**Sus scrofa SNU13 – Ribonucloprotein**

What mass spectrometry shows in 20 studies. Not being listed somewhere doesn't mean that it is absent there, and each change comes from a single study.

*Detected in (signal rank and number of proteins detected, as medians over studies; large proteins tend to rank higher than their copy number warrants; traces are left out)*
• peripheral blood mononuclear cells | no. 270 of 2800 (1 study)
• pancreatic ductal organoids | no. 460 of 8300 (1 study)
• pancreas | no. 510 of 6500 (2 studies, 460 to 560)
• airway leukocytes | no. 460 of 2400 (1 study)
• liver | no. 900 of 5600 (1 study)
• lung | no. 880 of 4200 (2 studies, 710 to 1000)
• granulosa cells | no. 940 of 4300 (1 study)
• glomerulus | no. 550 of 1400 (1 study)
• lung lower lobe | no. 970 of 3200 (1 study)
• duodenum | no. 1200 of 3500 (1 study)
• lung upper lobe | no. 1100 of 2900 (1 study)
• lung | no. 1500 of 4600 (1 study)
• left atrium | no. 1700 of 5200 (1 study)
• right atrium | no. 1700 of 5200 (1 study)
• right ventricle | no. 1700 of 5000 (1 study)
• IPEC-J2 cells (Sus scrofa with Salmonella enterica) | no. 1100 of 2100 (1 study)
• breast | no. 1200 of 2200 (1 study)
• distal colon | no. 1500 of 3200 (1 study)
• ileum | no. 1600 of 3300 (1 study)
• skeletal muscle | no. 1600 of 3000 (1 study)
• jejunum | no. 1700 of 3500 (1 study)
• IPEC-J2 cells | no. 1300 of 2000 (1 study)
• cecum | no. 1800 of 3500 (1 study)
• left ventricle | no. 2300 of 5000 (1 study)
• endometrium | no. 2300 of 5100 (1 study)
• heart left ventricle | no. 2100 of 3500 (1 study)
• anterior pituitary cells | no. 3800 of 6400 (1 study)
• pituitary gland | no. 4500 of 6400 (1 study)

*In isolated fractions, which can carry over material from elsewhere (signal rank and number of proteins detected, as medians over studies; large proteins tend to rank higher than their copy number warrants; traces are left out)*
• breast, decellularized extracellular matrix | no. 120 of 1300 (1 study)